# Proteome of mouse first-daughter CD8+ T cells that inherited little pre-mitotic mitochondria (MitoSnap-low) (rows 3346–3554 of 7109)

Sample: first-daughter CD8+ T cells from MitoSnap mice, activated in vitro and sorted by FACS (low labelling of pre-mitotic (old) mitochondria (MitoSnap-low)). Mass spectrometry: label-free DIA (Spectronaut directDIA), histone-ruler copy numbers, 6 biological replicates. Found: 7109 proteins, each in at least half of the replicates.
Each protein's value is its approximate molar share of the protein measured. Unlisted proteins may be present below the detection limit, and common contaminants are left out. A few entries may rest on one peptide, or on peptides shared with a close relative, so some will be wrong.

Ddx55, ATP-dependent RNA helicase DDX55 [Q6ZPL9]; 11 ppm
Prf1, Perforin-1 [P10820]; 11 ppm
Dnajc19, Mitochondrial import inner membrane translocase subunit TIM14 [Q9CQV7]; 11 ppm
Aak1, AP2-associated protein kinase 1 [Q3UHJ0]; 11 ppm
Chmp3, Charged multivesicular body protein 3 [Q9CQ10]; 11 ppm
Fntb, Protein farnesyltransferase subunit beta [Q8K2I1]; 11 ppm
DSCC1, Sister chromatid cohesion protein DCC1 [Q14AI0]; 11 ppm
Mpp1, 55 kDa erythrocyte membrane protein [P70290]; 11 ppm
Cbr4, 3-oxoacyl-[acyl-carrier-protein] reductase [Q91VT4]; 11 ppm
Htatsf1, 17S U2 SnRNP complex component HTATSF1 [Q8BGC0]; 11 ppm
Pelo, Protein pelota homolog [Q80X73]; 11 ppm
Gosr2, Golgi SNAP receptor complex member 2 [O35166]; 11 ppm
Ech1, Delta(3,5)-Delta(2,4)-dienoyl-CoA isomerase, mitochondrial [O35459]; 11 ppm
Crtc2, CREB-regulated transcription coactivator 2 [Q3U182]; 11 ppm
Cdk5rap3, CDK5 regulatory subunit-associated protein 3 [Q99LM2]; 11 ppm
Tnip1, TNFAIP3-interacting protein 1 [Q9WUU8]; 11 ppm
Ythdc1, YTH domain-containing protein 1 [E9Q5K9]; 11 ppm
Slu7, Pre-mRNA-splicing factor SLU7 [Q8BHJ9]; 11 ppm
Nom1, Nucleolar MIF4G domain-containing protein 1 [Q3UFM5]; 11 ppm
Trim21, E3 ubiquitin-protein ligase TRIM21 [Q62191]; 11 ppm
Tp53rkb, EKC/KEOPS complex subunit Tp53rkb [Q99PW4]; 11 ppm
Gemin7, Gem-associated protein 7 [Q9CWY4]; 11 ppm
Cd99, CD99 antigen [Q8VCN6]; 11 ppm
Reep5, Receptor expression-enhancing protein 5 [Q60870]; 11 ppm
Cog5, Conserved oligomeric Golgi complex subunit 5 [Q8C0L8]; 10 ppm
Ring1, E3 ubiquitin-protein ligase RING1 [O35730]; 10 ppm
Mrpl51, Large ribosomal subunit protein mL51 [Q9CPY1]; 10 ppm
Tmem254, Transmembrane protein 254 [P0DN89]; 10 ppm
Pfkm, ATP-dependent 6-phosphofructokinase, muscle type [P47857]; 10 ppm
Nktr, NK-tumor recognition protein [P30415]; 10 ppm
Rassf5, Ras association domain-containing protein 5 [Q5EBH1]; 10 ppm
Polr3c, DNA-directed RNA polymerase III subunit RPC3 [Q9D483]; 10 ppm
Clasp1, CLIP-associating protein 1 [Q80TV8]; 10 ppm
Ndufv3, NADH dehydrogenase [ubiquinone] flavoprotein 3, mitochondrial [Q8BK30]; 10 ppm, found in 5 of 6
Gemin6, Gem-associated protein 6 [Q9CX53]; 10 ppm
Ctse, Cathepsin E [P70269]; 10 ppm
Slc38a1, Sodium-coupled neutral amino acid symporter 1 [Q8K2P7]; 10 ppm
Anapc2, Anaphase-promoting complex subunit 2 [Q8BZQ7]; 10 ppm
Auh, Methylglutaconyl-CoA hydratase, mitochondrial [Q9JLZ3]; 10 ppm
Araf, Serine/threonine-protein kinase A-Raf [P04627]; 10 ppm
Tle3, Transducin-like enhancer protein 3 [Q08122]; 10 ppm
Pip4k2b, Phosphatidylinositol 5-phosphate 4-kinase type-2 beta [Q80XI4]; 10 ppm
Uri1, Unconventional prefoldin RPB5 interactor [Q3TLD5]; 10 ppm
Ly6e, Lymphocyte antigen 6E [Q64253]; 10 ppm
Flot1, Flotillin-1 [O08917]; 10 ppm
Sepsecs, O-phosphoseryl-tRNA(Sec) selenium transferase [Q6P6M7]; 10 ppm
Chm, Rab proteins geranylgeranyltransferase component A 1 [Q9QXG2]; 10 ppm
Septin10, Septin-10 [Q8C650]; 10 ppm
Hsd17b11, Estradiol 17-beta-dehydrogenase 11 [Q9EQ06]; 10 ppm
Tmem70, Transmembrane protein 70, mitochondrial [Q921N7]; 10 ppm
Tprkb, EKC/KEOPS complex subunit Tprkb [Q8QZZ7]; 10 ppm
Xrn1, 5'-3' exoribonuclease 1 [P97789]; 10 ppm
Anapc4, Anaphase-promoting complex subunit 4 [Q91W96]; 10 ppm
Riok2, Serine/threonine-protein kinase RIO2 [Q9CQS5]; 10 ppm
Cmtm6, CKLF-like MARVEL transmembrane domain-containing protein 6 [Q9CZ69]; 10 ppm
Dnajc1, DnaJ homolog subfamily C member 1 [Q61712]; 10 ppm
Pfn3, Profilin-3 [Q9DAD6]; 10 ppm
Kntc1, Kinetochore-associated protein 1 [Q8C3Y4]; 10 ppm
Exoc4, Exocyst complex component 4 [O35382]; 10 ppm
Nfkbib, NF-kappa-B inhibitor beta [Q60778]; 10 ppm
Atl2, Atlastin-2 [Q6PA06]; 10 ppm
Dnajc5, DnaJ homolog subfamily C member 5 [P60904]; 10 ppm
Atp6ap1, V-type proton ATPase subunit S1 [Q9R1Q9]; 10 ppm
Jaml, Junctional adhesion molecule-like [Q80UL9]; 10 ppm
Pros1, Vitamin K-dependent protein S [Q08761]; 10 ppm
Q8R3Y5, Uncharacterized protein C19orf47 homolog; 10 ppm
Dpp9, Dipeptidyl peptidase 9 [Q8BVG4]; 10 ppm
Inpp4b, Type II inositol 3,4-bisphosphate 4-phosphatase [Q6P1Y8]; 10 ppm
Ube4b, Ubiquitin conjugation factor E4 B [Q9ES00]; 10 ppm
Pip4k2a, Phosphatidylinositol 5-phosphate 4-kinase type-2 alpha [O70172]; 10 ppm
Mrpl32, Large ribosomal subunit protein bL32m [Q9DCI9]; 10 ppm
Ints14, Integrator complex subunit 14 [Q8R3P6]; 10 ppm
Rnf181, E3 ubiquitin-protein ligase RNF181 [Q9CY62]; 10 ppm
Vcpip1, Deubiquitinating protein VCPIP1 [Q8CDG3]; 10 ppm
Clec2d, C-type lectin domain family 2 member D [Q91V08]; 10 ppm
Ilvbl, 2-hydroxyacyl-CoA lyase 2 [Q8BU33]; 10 ppm
Dnaja4, DnaJ homolog subfamily A member 4 [Q9JMC3]; 10 ppm
Paip1, Polyadenylate-binding protein-interacting protein 1 [Q8VE62]; 10 ppm
Dgcr8, Microprocessor complex subunit DGCR8 [Q9EQM6]; 10 ppm
Ube2j1, Ubiquitin-conjugating enzyme E2 J1 [Q9JJZ4]; 10 ppm
Nfatc2ip, NFATC2-interacting protein [O09130]; 10 ppm
Rpusd2, Pseudouridylate synthase RPUSD2 [Q149F1]; 10 ppm
Tubal3, Tubulin alpha chain-like 3 [Q3UX10]; 10 ppm
Bag1, BAG family molecular chaperone regulator 1 [Q60739]; 10 ppm
Uqcc2, Ubiquinol-cytochrome c reductase complex assembly factor 2 [Q9CQY6]; 10 ppm
Mier1, Mesoderm induction early response protein 1 [Q5UAK0]; 10 ppm
Plcb3, 1-phosphatidylinositol 4,5-bisphosphate phosphodiesterase beta-3 [P51432]; 10 ppm
Use1, Vesicle transport protein USE1 [Q9CQ56]; 10 ppm
Cdc20, Cell division cycle protein 20 homolog [Q9JJ66]; 10 ppm
Vps45, Vacuolar protein sorting-associated protein 45 [P97390]; 10 ppm
Gipc1, PDZ domain-containing protein GIPC1 [Q9Z0G0]; 10 ppm
Tbk1, Serine/threonine-protein kinase TBK1 [Q9WUN2]; 9.9 ppm
Nhlrc2, NHL repeat-containing protein 2 [Q8BZW8]; 9.9 ppm
Tent4b, Terminal nucleotidyltransferase 4B [Q68ED3]; 9.9 ppm
Aspscr1, Tether containing UBX domain for GLUT4 [Q8VBT9]; 9.9 ppm
S100a4, Protein S100-A4 [P07091]; 9.9 ppm
Adss1, Adenylosuccinate synthetase isozyme 1 [P28650]; 9.9 ppm
Ptpn18, Tyrosine-protein phosphatase non-receptor type 18 [Q61152]; 9.9 ppm
Ascc3, Activating signal cointegrator 1 complex subunit 3 [E9PZJ8]; 9.9 ppm
Ssna1, Microtubule nucleation factor SSNA1 [Q9JJ94]; 9.9 ppm
Usp46/Usp12, Ubiquitin carboxyl-terminal hydrolase 46 [P62069]; 9.9 ppm
Dcakd, Dephospho-CoA kinase domain-containing protein [Q8BHC4]; 9.8 ppm
Ankle2, Ankyrin repeat and LEM domain-containing protein 2 [Q6P1H6]; 9.8 ppm
Scfd2, Sec1 family domain-containing protein 2 [Q8BTY8]; 9.8 ppm
Romo1, Reactive oxygen species modulator 1 [P60603]; 9.8 ppm
Gng5, Guanine nucleotide-binding protein G(I)/G(S)/G(O) subunit gamma-5 [Q80SZ7]; 9.8 ppm
Exoc7, Exocyst complex component 7 [O35250]; 9.8 ppm
Mrpl48, Large ribosomal subunit protein mL48 [Q8JZS9]; 9.8 ppm
Slc38a2, Sodium-coupled neutral amino acid symporter 2 [Q8CFE6]; 9.8 ppm
Pitpnc1, Cytoplasmic phosphatidylinositol transfer protein 1 [Q8K4R4]; 9.8 ppm
Supv3l1, ATP-dependent RNA helicase SUPV3L1, mitochondrial [Q80YD1]; 9.8 ppm
Q91WE4, UPF0729 protein C18orf32 homolog; 9.8 ppm
Usp3, Ubiquitin carboxyl-terminal hydrolase 3 [Q91W36]; 9.8 ppm
Ccz1, Vacuolar fusion protein CCZ1 homolog [Q8C1Y8]; 9.8 ppm
Coq9, Ubiquinone biosynthesis protein COQ9, mitochondrial [Q8K1Z0]; 9.8 ppm
Prkaca, cAMP-dependent protein kinase catalytic subunit alpha [P05132]; 9.8 ppm
Commd1, COMM domain-containing protein 1 [Q8K4M5]; 9.8 ppm
Mettl3, N(6)-adenosine-methyltransferase catalytic subunit METTL3 [Q8C3P7]; 9.7 ppm
Macf1, Microtubule-actin cross-linking factor 1, isoforms 1/2/3/4 [Q9QXZ0]; 9.7 ppm
Coq5, 2-methoxy-6-polyprenyl-1,4-benzoquinol methylase, mitochondrial [Q9CXI0]; 9.7 ppm
Herc4, Probable E3 ubiquitin-protein ligase HERC4 [Q6PAV2]; 9.7 ppm
Arrb1, Beta-arrestin-1 [Q8BWG8]; 9.7 ppm
Tex2, Testis-expressed protein 2 [Q6ZPJ0]; 9.7 ppm
Nln, Neurolysin, mitochondrial [Q91YP2]; 9.7 ppm
Sptlc1, Serine palmitoyltransferase 1 [O35704]; 9.7 ppm
Rab24, Ras-related protein Rab-24 [P35290]; 9.7 ppm
Tbl1x, F-box-like/WD repeat-containing protein TBL1X [Q9QXE7]; 9.7 ppm
Znf143, Zinc finger protein 143 [O70230]; 9.6 ppm
Cks1b, Cyclin-dependent kinases regulatory subunit 1 [P61025]; 9.6 ppm
Knop1, Lysine-rich nucleolar protein 1 [Q9Z2Q2]; 9.6 ppm
Znf598, E3 ubiquitin-protein ligase ZNF598 [Q80YR4]; 9.6 ppm
Srpk2, SRSF protein kinase 2 [O54781]; 9.6 ppm
Fxyd5, FXYD domain-containing ion transport regulator 5 [P97808]; 9.6 ppm
Ercc3, General transcription and DNA repair factor IIH helicase/translocase subunit XPB [P49135]; 9.6 ppm
Usp24, Ubiquitin carboxyl-terminal hydrolase 24 [B1AY13]; 9.6 ppm
Gtf2h2, General transcription factor IIH subunit 2 [Q9JIB4]; 9.6 ppm
Irf2bp1, Interferon regulatory factor 2-binding protein 1 [Q8R3Y8]; 9.6 ppm
Mia2, Melanoma inhibitory activity protein 2 [Q91ZV0]; 9.6 ppm
Trappc2, Trafficking protein particle complex subunit 2 [Q9CQP2]; 9.6 ppm
Vkorc1l1, Vitamin K epoxide reductase complex subunit 1-like protein 1 [Q6TEK5]; 9.6 ppm
Elovl1, Very long chain fatty acid elongase 1 [Q9JLJ5]; 9.6 ppm
Qrich1, Transcriptional regulator QRICH1 [Q3UA37]; 9.6 ppm
Tbcel, Tubulin-specific chaperone cofactor E-like protein [Q8C5W3]; 9.6 ppm
Gfer, FAD-linked sulfhydryl oxidase ALR [P56213]; 9.5 ppm
Ankrd17, Ankyrin repeat domain-containing protein 17 [Q99NH0]; 9.5 ppm
Flot2, Flotillin-2 [Q60634]; 9.5 ppm
Senp7, Sentrin-specific protease 7 [Q8BUH8]; 9.5 ppm
Aldh4a1, Delta-1-pyrroline-5-carboxylate dehydrogenase, mitochondrial [Q8CHT0]; 9.5 ppm
Fanci, Fanconi anemia group I protein homolog [Q8K368]; 9.5 ppm
Scrn2, Secernin-2 [Q8VCA8]; 9.5 ppm
Tatdn1, Deoxyribonuclease TATDN1 [Q6P8M1]; 9.5 ppm
Cisd3, CDGSH iron-sulfur domain-containing protein 3, mitochondrial [B1AR13]; 9.5 ppm
Zwilch, Protein zwilch homolog [Q8R060]; 9.5 ppm
Bub1b, Mitotic checkpoint serine/threonine-protein kinase BUB1 beta [Q9Z1S0]; 9.5 ppm
Ncdn, Neurochondrin [Q9Z0E0]; 9.5 ppm
Tmem256, Transmembrane protein 256 [Q5F285]; 9.5 ppm
Surf1, Surfeit locus protein 1 [P09925]; 9.5 ppm
Lias, Lipoyl synthase, mitochondrial [Q99M04]; 9.5 ppm
Rcn3, Reticulocalbin-3 [Q8BH97]; 9.5 ppm
C4b, Complement C4-B [P01029]; 9.4 ppm
Rab3gap1, Rab3 GTPase-activating protein catalytic subunit [Q80UJ7]; 9.4 ppm
Raf1, RAF proto-oncogene serine/threonine-protein kinase [Q99N57]; 9.4 ppm
Pcyt1a, Choline-phosphate cytidylyltransferase A [P49586]; 9.4 ppm
Bcs1l, Mitochondrial chaperone BCS1 [Q9CZP5]; 9.4 ppm
Ccdc59, Thyroid transcription factor 1-associated protein 26 [Q8R2N0]; 9.4 ppm
Dcaf1, DDB1- and CUL4-associated factor 1 [Q80TR8]; 9.4 ppm
Paxbp1, PAX3- and PAX7-binding protein 1 [P58501]; 9.4 ppm
Znf638, Zinc finger protein 638 [Q61464]; 9.4 ppm
Cdc45, Cell division control protein 45 homolog [Q9Z1X9]; 9.4 ppm
Pisd, Phosphatidylserine decarboxylase proenzyme, mitochondrial [Q8BSF4]; 9.4 ppm
Txnrd2, Thioredoxin reductase 2, mitochondrial [Q9JLT4]; 9.4 ppm
Pmf1, Polyamine-modulated factor 1 [Q9CPV5]; 9.4 ppm
Ccdc97, Coiled-coil domain-containing protein 97 [Q9DBT3]; 9.4 ppm
Rfx1, MHC class II regulatory factor RFX1 [P48377]; 9.4 ppm
Srek1, Splicing regulatory glutamine/lysine-rich protein 1 [Q8BZX4]; 9.4 ppm
Dctd, Deoxycytidylate deaminase [Q8K2D6]; 9.4 ppm
Nfatc1, Nuclear factor of activated T-cells, cytoplasmic 1 [O88942]; 9.3 ppm
Akr1e2, 1,5-anhydro-D-fructose reductase [Q9DCT1]; 9.3 ppm
Sars2, Serine--tRNA ligase, mitochondrial [Q9JJL8]; 9.3 ppm
Ppcs, Phosphopantothenate--cysteine ligase [Q8VDG5]; 9.3 ppm
Aldh3a2, Aldehyde dehydrogenase family 3 member A2 [P47740]; 9.3 ppm
Myh11, Myosin-11 [O08638]; 9.3 ppm
Samd1, Sterile alpha motif domain-containing protein 1 [D3YXK1]; 9.3 ppm
Poglut1, Protein O-glucosyltransferase 1 [Q8BYB9]; 9.3 ppm
Tssc4, U5 small nuclear ribonucleoprotein TSSC4 [Q9JHE7]; 9.3 ppm
Atxn7l3b, Ataxin-7-like protein 3B [Q3UD01]; 9.3 ppm
Rnf213, E3 ubiquitin-protein ligase RNF213 [E9Q555]; 9.3 ppm
Ccdc137, Coiled-coil domain-containing protein 137 [Q8R0K4]; 9.3 ppm
Tbc1d1, TBC1 domain family member 1 [Q60949]; 9.3 ppm
Crtam, Cytotoxic and regulatory T-cell molecule [Q149L7]; 9.3 ppm
Stxbp3, Syntaxin-binding protein 3 [Q60770]; 9.3 ppm
Foxo1, Forkhead box protein O1 [Q9R1E0]; 9.3 ppm
Hmgcs2, Hydroxymethylglutaryl-CoA synthase, mitochondrial [P54869]; 9.3 ppm
Tbp, TATA-box-binding protein [P29037]; 9.3 ppm
Vamp7, Vesicle-associated membrane protein 7 [P70280]; 9.3 ppm
Sil1, Nucleotide exchange factor SIL1 [Q9EPK6]; 9.2 ppm
Eloa, Elongin-A [Q8CB77]; 9.2 ppm
Ube2o, (E3-independent) E2 ubiquitin-conjugating enzyme UBE2O [Q6ZPJ3]; 9.2 ppm
Cfb, Complement factor B [P04186]; 9.2 ppm
Snx17, Sorting nexin-17 [Q8BVL3]; 9.2 ppm
Golph3, Golgi phosphoprotein 3 [Q9CRA5]; 9.2 ppm
Nbn, Nibrin [Q9R207]; 9.2 ppm
Cox7a2l, Cytochrome c oxidase subunit 7A2-like, mitochondrial [Q61387]; 9.2 ppm
Emc10, ER membrane protein complex subunit 10 [Q3TAS6]; 9.2 ppm
Rbm5, RNA-binding protein 5 [Q91YE7]; 9.2 ppm
Med20, Mediator of RNA polymerase II transcription subunit 20 [Q9R0X0]; 9.2 ppm
Zmat2, Zinc finger matrin-type protein 2 [Q9CPW7]; 9.2 ppm
Maea, E3 ubiquitin-protein transferase MAEA [Q4VC33]; 9.2 ppm
Skap1, Src kinase-associated phosphoprotein 1 [Q3UUV5]; 9.2 ppm